Title: MFT1 (Protein MOTHER of FT and TFL1 homolog 1), Oryza sativa [Q656A5]

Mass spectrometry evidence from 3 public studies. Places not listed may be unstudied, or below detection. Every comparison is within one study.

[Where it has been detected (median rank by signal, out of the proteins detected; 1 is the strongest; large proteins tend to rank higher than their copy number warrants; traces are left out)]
- seed  rank 420 of 6000 (1 study)
- anther  rank 1100 of 2000 (1 study)
- leaf  rank 4600 of 7700 (2 studies, 4300 to 4900)

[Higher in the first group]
- leaves of two-week-old hydroponically grown rice plants; 150 mM NaCl (12 h) vs untreated: 3.3-fold (n=3)

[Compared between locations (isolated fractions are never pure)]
- Oryza sativa; seed vs leaf: 24-fold higher (n=3)